# ITIH2 – Inter-alpha-trypsin inhibitor heavy chain 2 in Macaca mulatta

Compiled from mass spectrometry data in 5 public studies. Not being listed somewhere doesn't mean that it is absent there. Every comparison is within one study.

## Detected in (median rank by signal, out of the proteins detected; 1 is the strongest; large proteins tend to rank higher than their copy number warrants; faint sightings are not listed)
• cerebrospinal fluid | rank 140 of 750 (1 study)
• femoral vein | rank 330 of 3300 (1 study)
• aortic arch | rank 500 of 4800 (1 study)
• aqueous humor | rank 99 of 170 (1 study)
• ovary | rank 610 of 4400 (1 study)
• femoral artery | rank 560 of 3500 (1 study)
• carotid artery | rank 720 of 4500 (1 study)
• skin of back | rank 850 of 5300 (1 study)
• lung | rank 970 of 6200 (1 study)
• facial skin | rank 880 of 3400 (1 study)
• uterus | rank 1100 of 4800 (1 study)
• adrenal gland | rank 1300 of 7100 (1 study)
• heart | rank 1000 of 3300 (1 study)
• stomach | rank 1500 of 6600 (1 study)
• cecum | rank 1500 of 6500 (1 study)
• kidney | rank 1500 of 5900 (1 study)
• thyroid gland | rank 1600 of 5000 (1 study)
• ileocecum | rank 1600 of 5300 (1 study)
• fallopian tube | rank 1900 of 6400 (1 study)
• pituitary gland | rank 2300 of 7200 (1 study)
• liver | rank 1900 of 4900 (1 study)
• seminal plasma | rank 1100 of 1600 (1 study)
• duodenum | rank 2300 of 5900 (1 study)
• thymus | rank 2600 of 6800 (1 study)
• spleen | rank 3400 of 6400 (1 study)

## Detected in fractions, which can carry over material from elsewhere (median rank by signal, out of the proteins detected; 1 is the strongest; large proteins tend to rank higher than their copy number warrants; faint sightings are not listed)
• amniotic fluid, depleted of abundant proteins | rank 220 of 1300 (1 study)

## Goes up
• rejection ongoing vs surviving non-rejected graft, in aqueous humor of rhesus macaques with porcine corneal xenografts: 2.7× (n=5)